**ERCC6L2 (DNA excision repair protein ERCC-6-like 2) in Homo sapiens [Q5T890]**

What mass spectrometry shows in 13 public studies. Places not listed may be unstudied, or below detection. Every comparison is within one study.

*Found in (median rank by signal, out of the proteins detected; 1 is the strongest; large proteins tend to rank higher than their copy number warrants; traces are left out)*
* testis: no. 360 of 2000 (1 study)
* 2-cell embryo: no. 750 of 6100 (1 study)
* germinal vesicle oocytes: no. 830 of 6000 (1 study)
* blastocyst: no. 870 of 5800 (1 study)
* hCMEC/D3 cells: no. 2000 of 3200 (1 study)
* colon organoids: no. 3400 of 7500 (1 study)
* transplanted colon organoids: no. 2900 of 4700 (1 study)
* colon goblet cells: no. 3500 of 6800 (1 study)
* NCI-H929 cells: no. 4800 of 8500 (1 study)
* JJN-3 cells: no. 5000 of 8400 (1 study)
* NCI-H660 cells: no. 5400 of 9500 (1 study)

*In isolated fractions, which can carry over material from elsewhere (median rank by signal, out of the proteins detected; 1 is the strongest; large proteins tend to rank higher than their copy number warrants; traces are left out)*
* MDA-MB-231 cells, mitochondria: no. 540 of 2100 (1 study)

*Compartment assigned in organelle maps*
* nucleus: NCI-H1975 cells, NCI-H2009 cells

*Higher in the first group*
* differentiated epithelial cells of human colon organoids grown in vitro vs stem cells of human colon organoids grown in vitro | differentiated cells vs stem cells | 1.8x (n=3)

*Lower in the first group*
* human NCI-H660 cells | compound T (48 h) vs DMSO | quantified only in H660 DMSO (n=3)

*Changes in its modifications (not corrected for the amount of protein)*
* S1309 phosphorylation (Q5T890): human BL-2 Burkitt lymphoma cells | 30 min anti-IgM stimulation vs unstimulated, both with DMSO solvent | 1.4x higher (n=2)
* S560 phosphorylation (Q5T890): human Jurkat T cells | activation for 15 min vs unstimulated | 1.6x lower (n=3)
* S560 phosphorylation (Q5T890): human Jurkat T cells | activation for 6 h vs unstimulated | 2.2x lower (n=3)
* S961 phosphorylation (Q5T890): human PANC-1 pancreatic carcinoma cells | vvDD-IL2 vaccinia virus infection vs mock | 1.3x lower (n=4)
* S961 phosphorylation (Q5T890): human pluripotent stem cells differentiating into cerebral organoids | 8 days vs 0 min of differentiation | 1.4x lower (n=4)
* T500 and/or S502 phosphorylation (Q5T890): human OVCAR5 ovarian cancer cells | cisplatin for 24 h vs untreated, V5-CT45 cells | 3.8x higher (n=4)